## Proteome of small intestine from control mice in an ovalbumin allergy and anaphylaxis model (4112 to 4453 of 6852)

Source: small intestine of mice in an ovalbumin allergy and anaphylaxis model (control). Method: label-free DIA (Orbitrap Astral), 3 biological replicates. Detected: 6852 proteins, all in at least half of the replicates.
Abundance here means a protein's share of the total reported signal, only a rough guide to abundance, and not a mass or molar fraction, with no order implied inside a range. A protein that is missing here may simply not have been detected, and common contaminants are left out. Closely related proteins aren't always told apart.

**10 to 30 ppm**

Abcc1
Abcg8
Adar
Afm
Agmat
Ago1
Aif1
Aifm2
Akap1
Aldh3b1
Aldoc
Alg10b
Alg12
Alkbh6
Anapc1
Anks1a
Antxr2
Arfgap3
Arhgap5
Arid1b
Arl3
Arrb2
Ascc2
Asrgl1
Astn2
Atad2
Atg4b
Atp9a
Atpaf1
Atpaf2
Atxn10
Bacc1
Bccip
Bmp2k
Brd2
Bspry
C1qa
C8g
Ca9
Cadm3
Capn13
Capn5
Card11
Cars2
Cav2
Cbfb
Ccdc51
Ccdc91
Ccny
Cd48
Cdcp1
Cdk7
Cds2
Celf2
Cetn3
Cggbp1
Chid1
Ciao3
Clasp1
Clcc1
Cldnd1
Clec2h
Clec3b
Cmtr1
Cobl
Cog8
Coq4
Cpa2
Cpne2
Cryz
Ctdsp1
Cul4b
Cwc22
Cwf19l1
Cyria
Cyth4
Daam2
Dcaf5
Dctpp1
Ddx18
Ddx41
Degs2
Dgcr8
Dgkq
Dhx58
Dlgap4
Dock11
Dock5
Dph1
Dph2
Dram2
Drap1
Eci3
Eef2k
Elp3
Enam
Erbb2
Eri3
Evl
Exoc1
Exoc6b
Exosc2
Fam234b
Fam3a
Fam83h
Fbxo4
Fdx1
Fgd4
Fkbp10
Fyco1
Gabarap
Gatd1
Glce
Gnb4
Golph3l
Grb7
Gstm4
Gstm7
Hat1
Hexim1
Hmcn2
Hmgcs2
Hnmt
Hsd17b7
Iba57
Ica1
Ifit3
Ik
Imp3
Inhca
Inpp5b
Insr
Ints15
Isca1
Itfg1
Itgax
Itih2
Itsn2
Kgd4
Klc1
Kmt2a
Larp7
Las1l
Lgals8
Llgl1
Lman2l
Lmbrd1
Lrrc20
Lrrn4
Lsm14a
Lsp1
Lztfl1
Magi3
Man2b2
Map1b
Mars2
Marveld1
Mcat
Mcts2
Med23
Mertk
Mfap2
Mfn2
Mical3
Mocos
Mrpl3
Mrpl32
Mrpl34
Mrpl52
Mrps12
Mrps24
Mrps33
Mtatp6
Mtmr6
Mtmr7
Mtmr9
Mtr
Mtus1
Myo5a
Naa30
Nagpa
Nat8
Nckap5l
Ncoa5
Nek9
Neurl1b
Nfkb2
Nhsl3
Nlrp1b
Nolc1
Nos1ap
Ntmt1
Nudt9
Nup188
Nup43
Oma1
Optn
Osbpl6
P01638 (Ig kappa chain V-V region L6)
P01723 (Ig lambda-1 chain V region)
Pank4
Panx1
Pard6b
Parn
Pars2
Patj
Pcsk1n
Pcyox1l
Pde2a
Pde3a
Pdpr
Pdzd8
Pex10
Pgm2l1
Pi4k2a
Pik3ca
Pik3r4
Pkn2
Plekha2
Plekha6
Pnn
Poglut1
Poglut3
Polr1c
Pomgnt2
Pop4
Ppp6r1
Ppwd1
Prkag2
Prpf38a
Pstpip2
Ptpn18
Ptpn23
Ptprj
Pum1
Pxk
Qrsl1
Qtrt2
Rab11fip3
Rarres2
Rbm22
Rbm26
Rbm5
Rcn1
Rdh14
Retsat
Rfc2
Rgn
Rgs10
Rhob
Rims1
Rmnd1
Rnf123
Rngtt
Sacs
Safb
Sars2
Sart1
Scaf4
Sdsl
Sec16b
Seh1l
Sft2d2
Sgpp1
Sgsm1
Sh3glb1
Sirt2
Skt
Slc26a2
Slc35a1
Slc5a11
Sltm
Smn1
Smyd5
Snx15
Sorbs3
Sorl1
Specc1l
Spint2
Spns1
Spryd7
Spsb2
Sqle
Sra1
Stam
Stat5b
Stx18
Stx4
Stx6
Stx8
Styk1
Sumf1
Syvn1
Tacc2
Taf9
Tagln3
Tatdn1
Tbce
Tbl3
Tex10
Thap4
Thtpa
Tmem132c
Tmem222
Tmem223
Tmem68
Tnik
Tnpo2
Tns3
Tra2a
Traf2
Trappc12
Trip12
Trmt1l
Trp53i11
Ttc39b
Ttc4
Txlna
Tyms
Uaca
Ube2f
Ubl5
Ubp1
Ubr2
Uevld
Uqcc2
Urah
Usp25
Usp8
Vipas39
Vkorc1l1
Vps18
Wdr11
Wdr37
Wdr4
Wdr44
Wdr75
Wipf1
Xpnpep3
Yipf4
Zmiz1
Zng1